## Proteins from interferon-treated HBV-replicating human HepG2H1.3 cells captured by single-stranded DNA oligomer 035 versus beads alone

HepG2H1.3 is a human hepatoblastoma line with an integrated hepatitis B virus genome. The cells were differentiated with DMSO and treated with interferon, and their lysate was incubated with a single-stranded DNA oligomer immobilised on StrepTactin beads. Captured proteins were compared with those bound by beads alone. The sequence of this oligomer is not given in the study description.

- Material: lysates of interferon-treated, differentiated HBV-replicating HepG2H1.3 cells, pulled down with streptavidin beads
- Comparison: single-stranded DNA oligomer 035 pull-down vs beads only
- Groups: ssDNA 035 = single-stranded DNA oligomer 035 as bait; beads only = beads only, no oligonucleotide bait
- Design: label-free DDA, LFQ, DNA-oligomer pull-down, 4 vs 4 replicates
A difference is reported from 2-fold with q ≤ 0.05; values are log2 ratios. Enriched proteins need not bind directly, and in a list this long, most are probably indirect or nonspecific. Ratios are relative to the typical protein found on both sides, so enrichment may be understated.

Of 694 proteins compared, 150 were enriched.

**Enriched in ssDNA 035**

| gene name | protein name | log2 ratio | same direction in |
| --- | --- | --- | --- |
| SSBP1 | Single-stranded DNA-binding protein, mitochondrial | +9.8 | 4/4 |
| SUB1 | Activated RNA polymerase II transcriptional coactivator p15 | +9.4 | 4/4 |
| HNRNPA1/HNRNPA1L2 | Heterogeneous nuclear ribonucleoprotein A1 | +9.2 | 4/4 |
| NCL | Nucleolin | +9.1 | 4/4 |
| HNRNPA2B1 | Heterogeneous nuclear ribonucleoproteins A2/B1 | +9.0 | 4/4 |
| PURB | Transcriptional regulator protein Pur-beta | +9.0 | 4/4 |
| HNRNPM | Heterogeneous nuclear ribonucleoprotein M | +8.3 | 4/4 |
| PURA | Transcriptional activator protein Pur-alpha | +8.3 | 4/4 |
| MSI2 | RNA-binding protein Musashi homolog 2 | +8.0 | 4/4 |
| CIRBP | Cold-inducible RNA-binding protein | +8.0 | 4/4 |
| MTREX | Exosome RNA helicase MTR4 | +7.9 | 4/4 |
| HNRNPD | Heterogeneous nuclear ribonucleoprotein D0 | +7.8 | 4/4 |
| HNRNPA3 | Heterogeneous nuclear ribonucleoprotein A3 | +7.5 | 4/4 |
| RPA1 | Replication protein A 70 kDa DNA-binding subunit | +7.3 | 4/4 |
| TAF15 | TATA-binding protein-associated factor 2N | +7.2 | 4/4 |
| FUS | RNA-binding protein FUS | +7.1 | 4/4 |
| RPA3 | Replication protein A 14 kDa subunit | +6.9 | 4/4 |
| TARDBP | TAR DNA-binding protein 43 | +6.7 | 4/4 |
| NONO | Non-POU domain-containing octamer-binding protein | +6.7 | 4/4 |
| TIMM13 | Mitochondrial import inner membrane translocase subunit Tim13 | +6.6 | 4/4 |
| UPF1 | Regulator of nonsense transcripts 1 | +6.5 | 4/4 |
| SFPQ | Splicing factor, proline- and glutamine-rich | +6.4 | 4/4 |
| SRP9 | Signal recognition particle 9 kDa protein | +6.2 | 4/4 |
| SRP14 | Signal recognition particle 14 kDa protein | +5.0 | 4/4 |
| ELAVL1 | ELAV-like protein 1 | +4.8 | 4/4 |
| MGME1 | Mitochondrial genome maintenance exonuclease 1 | +4.3 | 4/4 |
| PSME4 | Proteasome activator complex subunit 4 | +4.1 | 4/4 |
| PEG10 | Retrotransposon-derived protein PEG10 | +4.0 | 4/4 |
| HNRNPUL2 | Heterogeneous nuclear ribonucleoprotein U-like protein 2 | +3.9 | 4/4 |
| PIP5K1A | Phosphatidylinositol 4-phosphate 5-kinase type-1 alpha | +3.8 | 4/4 |
| EHHADH | Peroxisomal bifunctional enzyme | +3.8 | 4/4 |
| HMCES | Abasic site processing protein HMCES | +3.7 | 4/4 |
| RTCB | RNA-splicing ligase RtcB homolog | +3.7 | 4/4 |
| RBMX | RNA-binding motif protein, X chromosome | +3.5 | 4/4 |
| SNRNP200 | U5 small nuclear ribonucleoprotein 200 kDa helicase | +3.5 | 4/4 |
| SRSF2 | Serine/arginine-rich splicing factor 2 | +3.5 | 4/4 |
| ACLY | ATP-citrate synthase | +3.5 | 4/4 |
| U2SURP | U2 snRNP-associated SURP motif-containing protein | +3.5 | 4/4 |
| ABCF1 | ATP-binding cassette sub-family F member 1 | +3.4 | 4/4 |
| PMPCB | Mitochondrial-processing peptidase subunit beta | +3.4 | 4/4 |
| HNRNPH1 | Heterogeneous nuclear ribonucleoprotein H | +3.4 | 4/4 |
| KHDRBS1 | KH domain-containing, RNA-binding, signal transduction-associated protein 1 | +3.3 | 4/4 |
| MATR3 | Matrin-3 | +3.2 | 4/4 |
| MOV10 | Helicase MOV-10 | +3.2 | 4/4 |
| PECR | Peroxisomal trans-2-enoyl-CoA reductase | +3.2 | 4/4 |
| HDLBP | Vigilin | +3.2 | 4/4 |
| NUP155 | Nuclear pore complex protein Nup155 | +3.2 | 4/4 |
| DDX5 | Probable ATP-dependent RNA helicase DDX5 | +3.1 | 4/4 |
| GAPDH | Glyceraldehyde-3-phosphate dehydrogenase | +3.1 | 4/4 |
| HNRNPA0 | Heterogeneous nuclear ribonucleoprotein A0 | +3.0 | 4/4 |
| HNRNPC | Heterogeneous nuclear ribonucleoproteins C1/C2 | +3.0 | 4/4 |
| DDX3X | ATP-dependent RNA helicase DDX3X | +2.9 | 4/4 |
| PTBP1 | Polypyrimidine tract-binding protein 1 | +2.9 | 4/4 |
| RBM42 | RNA-binding protein 42 | +2.8 | 4/4 |
| DDB2 | DNA damage-binding protein 2 | +2.8 | 3/3 |
| HNRNPLL | Heterogeneous nuclear ribonucleoprotein L-like | +2.7 | 4/4 |
| LARP1 | La-related protein 1 | +2.7 | 4/4 |
| HNRNPU | Heterogeneous nuclear ribonucleoprotein U | +2.6 | 4/4 |
| NUDT21 | Cleavage and polyadenylation specificity factor subunit 5 | +2.6 | 4/4 |
| HNRNPF | Heterogeneous nuclear ribonucleoprotein F | +2.6 | 4/4 |
| DHX15 | ATP-dependent RNA helicase DHX15 | +2.5 | 4/4 |
| DHX9 | ATP-dependent RNA helicase A | +2.5 | 4/4 |
| CSNK2B | Casein kinase II subunit beta | +2.4 | 4/4 |
| PRDX6 | Peroxiredoxin-6 | +2.4 | 4/4 |
| DDX17 | Probable ATP-dependent RNA helicase DDX17 | +2.4 | 4/4 |
| PARS2 | Probable proline--tRNA ligase, mitochondrial | +2.4 | 4/4 |
| CSNK2A1/CSNK2A3 | Casein kinase II subunit alpha | +2.3 | 4/4 |
| CHTOP | Chromatin target of PRMT1 protein | +2.3 | 4/4 |
| ILF3 | Interleukin enhancer-binding factor 3 | +2.2 | 4/4 |
| RALY | RNA-binding protein Raly | +2.2 | 4/4 |
| FN3K | Fructosamine-3-kinase | +2.2 | 4/4 |
| BCLAF1 | Bcl-2-associated transcription factor 1 | +2.1 | 4/4 |
| RBM15 | RNA-binding protein 15 | +2.1 | 4/4 |
| HNRNPR | Heterogeneous nuclear ribonucleoprotein R | +2.1 | 4/4 |
| HNRNPL | Heterogeneous nuclear ribonucleoprotein L | +2.0 | 4/4 |
| THRAP3 | Thyroid hormone receptor-associated protein 3 | +2.0 | 4/4 |
| ERCC2 | General transcription and DNA repair factor IIH helicase subunit XPD | +2.0 | 4/4 |
| SAMHD1 | Deoxynucleoside triphosphate triphosphohydrolase SAMHD1 | +2.0 | 4/4 |
| U2AF2 | Splicing factor U2AF 65 kDa subunit | +1.9 | 4/4 |
| IDH1 | Isocitrate dehydrogenase [NADP] cytoplasmic | +1.9 | 4/4 |
| ILF2 | Interleukin enhancer-binding factor 2 | +1.9 | 4/4 |
| NUMA1 | Nuclear mitotic apparatus protein 1 | +1.8 | 4/4 |
| TGM2 | Protein-glutamine gamma-glutamyltransferase 2 | +1.8 | 4/4 |
| MAP4K4/MINK1/TNIK | Mitogen-activated protein kinase kinase kinase kinase 4 | +1.8 | 4/4 |
| ISG20 | Interferon-stimulated gene 20 kDa protein | +1.8 | 4/4 |
| PCBP2/PCBP3 | Poly(rC)-binding protein 2 | +1.8 | 4/4 |
| SNRPD1 | Small nuclear ribonucleoprotein Sm D1 | +1.7 | 4/4 |
| FN3KRP | Ketosamine-3-kinase | +1.7 | 4/4 |
| TOP3A | DNA topoisomerase 3-alpha | +1.7 | 4/4 |
| HNRNPK | Heterogeneous nuclear ribonucleoprotein K | +1.7 | 4/4 |
| U2AF1 | Splicing factor U2AF 35 kDa subunit | +1.6 | 4/4 |
| SRSF6/SRSF4 | Serine/arginine-rich splicing factor 6 | +1.5 | 4/4 |
| PRPF38B | Pre-mRNA-splicing factor 38B | +1.5 | 3/3 |
| RPL5 | Large ribosomal subunit protein uL18 | +1.5 | 4/4 |
| SRSF3 | Serine/arginine-rich splicing factor 3 | +1.5 | 4/4 |
| RBM39 | RNA-binding protein 39 | +1.4 | 4/4 |
| FBL | rRNA 2'-O-methyltransferase fibrillarin | +1.4 | 4/4 |
| VWA8 | von Willebrand factor A domain-containing protein 8 | +1.4 | 4/4 |
| RPS15 | Small ribosomal subunit protein uS19 | +1.4 | 4/4 |
| SMARCAL1 | SWI/SNF-related matrix-associated actin-dependent regulator of chromatin subfamily A-like protein 1 | +1.4 | 4/4 |
| TFAM | Transcription factor A, mitochondrial | +1.4 | 4/4 |
| PABPC1/PABPC3 | Polyadenylate-binding protein 1 | +1.4 | 4/4 |
| SRSF10 | Serine/arginine-rich splicing factor 10 | +1.3 | 4/4 |
| CSTF2T | Cleavage stimulation factor subunit 2 tau variant | +1.3 | 4/4 |
| CRKL | Crk-like protein | +1.3 | 4/4 |
| PLOD3 | Multifunctional procollagen lysine hydroxylase and glycosyltransferase LH3 | +1.3 | 4/4 |
| SNRPD3 | Small nuclear ribonucleoprotein Sm D3 | +1.2 | 4/4 |
| MAP4 | Microtubule-associated protein 4 | +1.2 | 4/4 |
| RPS2 | Small ribosomal subunit protein uS5 | +1.2 | 4/4 |
| SNU13 | NHP2-like protein 1 | +1.1 | 4/4 |
| RPS5 | Small ribosomal subunit protein uS7 | +1.1 | 4/4 |
| VAPB | Vesicle-associated membrane protein-associated protein B/C | +1.1 | 4/4 |
| RBM14 | RNA-binding protein 14 | +1.1 | 4/4 |
| IBA57 | Iron-sulfur cluster assembly factor IBA57, mitochondrial | +1.1 | 4/4 |
| DECR2 | Peroxisomal 2,4-dienoyl-CoA reductase [(3E)-enoyl-CoA-producing] | +1.1 | 4/4 |
| FARP1 | FERM, ARHGEF and pleckstrin domain-containing protein 1 | +1.0 | 4/4 |
| ADAR | Double-stranded RNA-specific adenosine deaminase | +1.0 | 4/4 |
| RPL15 | Large ribosomal subunit protein eL15 | +1.0 | 4/4 |

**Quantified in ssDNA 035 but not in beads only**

| gene | description | replicates detected |
| --- | --- | --- |
| RBM3 | RNA-binding protein 3 | 4/4 |
| DAZAP1 | DAZ-associated protein 1 | 4/4 |
| RBMS1 | RNA-binding motif, single-stranded-interacting protein 1 | 4/4 |
| PRMT1 | Protein arginine N-methyltransferase 1 | 4/4 |
| LIN28B | Protein lin-28 homolog B | 4/4 |
| CELF1 | CUGBP Elav-like family member 1 | 4/4 |
| ZCCHC3 | Zinc finger CCHC domain-containing protein 3 | 4/4 |
| KHSRP | Far upstream element-binding protein 2 | 4/4 |
| EXOSC4 | Exosome complex component RRP41 | 4/4 |
| TIMM8B | Mitochondrial import inner membrane translocase subunit Tim8 B | 4/4 |
| CNBP | CCHC-type zinc finger nucleic acid binding protein | 4/4 |
| DDX1 | ATP-dependent RNA helicase DDX1 | 4/4 |
| HNRNPDL | Heterogeneous nuclear ribonucleoprotein D-like | 4/4 |
| EXOSC2 | Exosome complex component RRP4 | 4/4 |
| EXOSC3 | Exosome complex component RRP40 | 4/4 |
| APOBEC3C | DNA dC->dU-editing enzyme APOBEC-3C | 4/4 |
| COLGALT1 | Procollagen galactosyltransferase 1 | 4/4 |
| FIP1L1 | Pre-mRNA 3'-end-processing factor FIP1 | 4/4 |
| NANS | N-acetylneuraminate-9-phosphate synthase | 4/4 |
| ZFR | Zinc finger RNA-binding protein | 4/4 |
| YTHDF2 | YTH domain-containing family protein 2 | 4/4 |
| RBM28 | RNA-binding protein 28 | 4/4 |
| RBM38/RBM24 | RNA-binding protein 38 | 4/4 |
| EXOSC9 | Exosome complex component RRP45 | 4/4 |
| ZC3HAV1 | Zinc finger CCCH-type antiviral protein 1 | 4/4 |
| INIP | SOSS complex subunit C | 4/4 |
| RNMT | mRNA cap guanine-N(7) methyltransferase | 4/4 |
| HPRT1 | Hypoxanthine-guanine phosphoribosyltransferase | 4/4 |
| IGF2BP2 | Insulin-like growth factor 2 mRNA-binding protein 2 | 4/4 |
| UNG | Uracil-DNA glycosylase | 4/4 |
| STN1 | CST complex subunit STN1 | 4/4 |
| PPP2R1A | Serine/threonine-protein phosphatase 2A 65 kDa regulatory subunit A alpha isoform | 4/4 |

The enriched proteins are largely single-stranded nucleic-acid binders: the hnRNP A1, A2/B1, A3, D and M proteins, the FET proteins FUS and TAF15, TDP-43, PUR-alpha and PUR-beta, and RPA. Uracil-DNA glycosylase (UNG) was detected only with the oligomer.